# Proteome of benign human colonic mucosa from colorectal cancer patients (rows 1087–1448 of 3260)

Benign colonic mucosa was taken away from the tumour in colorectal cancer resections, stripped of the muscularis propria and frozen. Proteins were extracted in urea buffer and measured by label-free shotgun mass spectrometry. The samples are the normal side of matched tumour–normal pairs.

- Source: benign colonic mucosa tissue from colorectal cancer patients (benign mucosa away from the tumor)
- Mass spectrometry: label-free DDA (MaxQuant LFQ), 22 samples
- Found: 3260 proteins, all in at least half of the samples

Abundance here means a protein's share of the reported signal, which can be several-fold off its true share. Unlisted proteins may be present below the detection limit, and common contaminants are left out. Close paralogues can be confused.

RBM14: 0.013%; IGKC: 0.013%; RCN1: 0.013%; PRPS2: 0.013%; KIF13B: 0.013%; AK4: 0.013%; A2KBC7 (Anti-IFN-G scFv): 0.013%; UFL1: 0.013%; PPP1R7: 0.013%; TMED10: 0.013%; CLIC4: 0.013%; UPF1: 0.013%.
CSTB: 0.013%; PAK2: 0.013%; ATP5ME: 0.013%; MYO6: 0.013%; ALDOC: 0.013%; COX7A2L: 0.013%; RPL27: 0.013%; COPZ1: 0.013%; TNPO1: 0.013%; ANPEP: 0.013%; HMGCL: 0.013%; GMPPB: 0.013%.
GSTM2: 0.013%; GFUS: 0.012%; GNG12: 0.012%; C9: 0.012%; TPD52L2: 0.012%; PSMB2: 0.012%; KLC4: 0.012%; CASP1: 0.012%; SH3BGRL: 0.012%; PTPA: 0.012%; CNN3: 0.012%; GET3: 0.012%.
PLS3: 0.012%; NIPSNAP2: 0.012%; BPNT1: 0.012%; KPNA4: 0.012%; STOM: 0.012%; HARS1: 0.012%; YARS1: 0.012%; MARS1: 0.012%; PURA: 0.012%; VAPB: 0.012%; ABCC3: 0.012%; ARF6: 0.012%.
COX7C: 0.012%; FAM120A: 0.012%; EIF2S2: 0.012%; EML2: 0.012%; CLTA: 0.012%; ELAVL1: 0.012%; TLN2: 0.012%; MAT2B: 0.012%; RUVBL2: 0.012%; SLIRP: 0.012%; LRP1: 0.012%; FKBP3: 0.012%.
ARL1: 0.012%; SF3A3: 0.012%; DDX5: 0.012%; BTF3: 0.012%; ARL6IP5: 0.012%; RPL26/RPL26L1: 0.012%; TFRC: 0.012%; DIAPH1: 0.012%; NDUFS4: 0.012%; DNAJA2: 0.012%; FBLN1: 0.012%; OPA1: 0.012%.
ROCK2: 0.012%; PKP3: 0.012%; DNPH1: 0.012%; RPL21: 0.012%; NCKAP1: 0.012%; IMPA1: 0.012%; FHL2: 0.012%; VILL: 0.012%; HNMT: 0.012%; DAZAP1: 0.012%; DCXR: 0.012%; CAVIN1: 0.012%.
UCHL3: 0.012%; VPS26A: 0.012%; ABRACL: 0.011%; FERMT3: 0.011%; RPS24: 0.011%; DHRS7: 0.011%; AGL: 0.011%; PSMC1: 0.011%; TXNDC17: 0.011%; TAPBP: 0.011%; CLINT1: 0.011%; AGT: 0.011%.
KLK1: 0.011%; SF1: 0.011%; FAH: 0.011%; NOMO1: 0.011%; PSMB10: 0.011%; CLCA4: 0.011%; STARD10: 0.011%; NDUFS7: 0.011%; FBL: 0.011%; DIABLO: 0.011%; BGN: 0.011%; NDUFA13: 0.011%.
AIMP1: 0.011%; MCU: 0.011%; NOP58: 0.011%; SFXN1: 0.011%; CEACAM5: 0.011%; TSPAN8: 0.011%; AP2M1: 0.011%; ABHD10: 0.011%; ST14: 0.011%; PSMD7: 0.011%; CRKL: 0.011%; RCC2: 0.011%.
DEFA3/DEFA1: 0.011%; PSMD5: 0.011%; PITRM1: 0.011%; ECPAS: 0.011%; IPO7: 0.011%; ACBD3: 0.011%; SMS: 0.011%; SERPINF2: 0.011%; NDUFS8: 0.011%; PRMT1: 0.011%; CTSA: 0.011%; TM9SF3: 0.011%.
NHERF1: 0.011%; GTF2I: 0.011%; ATP5MK: 0.011%; DNAJB11: 0.011%; RPS28: 0.011%; GLRX: 0.011%; PSPC1: 0.011%; PSMD6: 0.011%; DCTPP1: 0.011%; PML: 0.011%; HINT2: 0.011%; SLC26A2: 0.01%.
VWA1: 0.01%; CARHSP1: 0.01%; SPTA1: 0.01%; TECR: 0.01%; RPL36: 0.01%; EIF3M: 0.01%; NDUFS6: 0.01%; NUDT5: 0.01%; GGH: 0.01%; CBX3: 0.01%; NIT2: 0.01%; NUDC: 0.01%.
EHHADH: 0.01%; FXR1: 0.01%; PRKACB: 0.01%; ARFIP1: 0.01%; CNN2: 0.01%; GMPS: 0.01%; PGRMC1: 0.01%; ACOT9: 0.01%; MCCC1: 0.01%; CPPED1: 0.01%; HCFC1: 0.01%; HPRT1: 0.01%.
SLC26A3: 0.01%; TOM1: 0.01%; SUPT16H: 0.01%; RHOC: 0.01%; NUP93: 0.01%; RBM39: 0.01%; BUB3: 0.01%; P0DOX2 (Immunoglobulin alpha-2 heavy chain): 0.01%; RPL31: 0.01%; RPL23: 0.01%; NSUN2: 0.01%; RPL13A/RPL13AP3: 0.01%.
SMC1A: 0.01%; SAR1B: 0.01%; RPS27L: 0.01%; CHDH: 0.01%; KANK2: 0.01%; ANP32B: 0.01%; TNKS1BP1: 0.01%; COL4A2: 0.01%; ANK1: 0.01%; RBMX: 0.01%; DYNLL1: 0.0099%; ADK: 0.0099%.
ATP6V1E1: 0.0099%; NUCB2: 0.0099%; TOP1: 0.0099%; SNRPD3: 0.0099%; NAXE: 0.0099%; AHSA1: 0.0099%; ECI2: 0.0099%; TFG: 0.0099%; QDPR: 0.0099%; Q9NXW1 (Translationally-controlled tumor protein): 0.0099%; TRA2B: 0.0098%; ACP1: 0.0098%.
GOLGB1: 0.0098%; OSBP: 0.0098%; HDAC1: 0.0098%; EPB41L3: 0.0098%; CASK: 0.0097%; LGALS9: 0.0097%; RAB1B: 0.0097%; EIF4B: 0.0097%; CLYBL: 0.0097%; FAM98B: 0.0097%; GPT: 0.0096%; METAP1: 0.0096%.
PSMD12: 0.0096%; GLS: 0.0096%; AP3B1: 0.0096%; TM9SF4: 0.0096%; KPNA3: 0.0096%; TMED9: 0.0096%; ARL8B: 0.0096%; LAD1: 0.0095%; ETF1: 0.0095%; NAP1L1: 0.0095%; MTX2: 0.0095%; UBA6: 0.0095%.
SDF4: 0.0095%; UTRN: 0.0095%; UBR4: 0.0095%; DAP3: 0.0094%; ALDH3A2: 0.0094%; SUGT1: 0.0094%; LIMS2: 0.0094%; CDV3: 0.0094%; NSFL1C: 0.0094%; TPPP3: 0.0093%; SNRPD2: 0.0093%; SORBS1: 0.0093%.
LRG1: 0.0093%; PMPCA: 0.0093%; GNPNAT1: 0.0093%; LSM7: 0.0093%; THRAP3: 0.0093%; PDIA5: 0.0093%; GLB1: 0.0093%; GCLC: 0.0092%; RAVER1: 0.0092%; TMEM43: 0.0092%; UBA2: 0.0092%; GORASP2: 0.0092%.
NOP56: 0.0092%; GRN: 0.0092%; HNRNPH2: 0.0091%; ARF5: 0.0091%; CYB5A: 0.0091%; PAFAH1B3: 0.0091%; UFC1: 0.0091%; LHPP: 0.0091%; GALNT7: 0.0091%; MAP2K2: 0.009%; FLOT1: 0.009%; ACADSB: 0.009%.
GOLPH3L: 0.009%; DNAJA1: 0.009%; A0A0X9UWK7 (MS-D4 heavy chain variable region): 0.009%; PTBP3: 0.009%; SEC23IP: 0.009%; AGMAT: 0.009%; TKFC: 0.0089%; PTPN6: 0.0089%; ACIN1: 0.0089%; GOLM1: 0.0089%; ENOPH1: 0.0089%; STT3A: 0.0089%.
CNP: 0.0089%; APPL1: 0.0089%; A0A0X9UWL5 (GCT-A5 light chain variable region): 0.0089%; CGN: 0.0089%; HIGD1A: 0.0089%; PPP1R12A: 0.0089%; EIF1: 0.0089%; OCIAD1: 0.0089%; CPSF6: 0.0089%; GPNMB: 0.0088%; EIF3H: 0.0088%; CAD: 0.0088%.
PSMF1: 0.0088%; TINAGL1: 0.0088%; RPL34: 0.0088%; RO60: 0.0088%; AFM: 0.0088%; USP9X: 0.0088%; HEPH: 0.0087%; MPI: 0.0087%; VWF: 0.0087%; PGLYRP2: 0.0087%; NT5C: 0.0087%; MAOB: 0.0087%.
NIT1: 0.0087%; GSTM3: 0.0087%; SATB2: 0.0086%; PCK1: 0.0086%; LMO7: 0.0086%; TJP2: 0.0086%; MMUT: 0.0086%; C1S: 0.0086%; HNRNPA0: 0.0086%; DKC1: 0.0086%; MYDGF: 0.0086%; HTATIP2: 0.0085%.
CTSG: 0.0085%; SRP14: 0.0085%; AP1G1: 0.0085%; SCFD1: 0.0085%; NDUFB4: 0.0085%; CPNE1: 0.0085%; NIBAN1: 0.0085%; S100A16: 0.0085%; FDPS: 0.0085%; HCLS1: 0.0085%; DCPS: 0.0085%; PTGES2: 0.0085%.
SRSF3: 0.0084%; PMM2: 0.0084%; SEC24A: 0.0084%; NDUFA12: 0.0084%; EIF4E: 0.0084%; SUN2: 0.0084%; PPP1CB: 0.0084%; ITGA2: 0.0084%; CLIP2: 0.0083%; ABCE1: 0.0083%; MRPS22: 0.0083%; TOMM22: 0.0083%.
RPL37A: 0.0083%; LRRC1: 0.0083%; OPLAH: 0.0083%; RPL18A: 0.0083%; RAB8A: 0.0083%; PICALM: 0.0083%; MYO1B: 0.0083%; PLCB3: 0.0082%; UBXN1: 0.0082%; CD44: 0.0082%; OAT: 0.0082%; CRK: 0.0082%.
ERGIC1: 0.0082%; SRP72: 0.0082%; GNPDA1: 0.0082%; MAT2A: 0.0082%; GBA1: 0.0082%; PEA15: 0.0081%; RTN3: 0.0081%; UNC45A: 0.0081%; ND5: 0.0081%; CLEC3B: 0.0081%; ARRB1: 0.0081%; PTPRC: 0.0081%.
GLRX3: 0.0081%; SH3GLB1: 0.008%.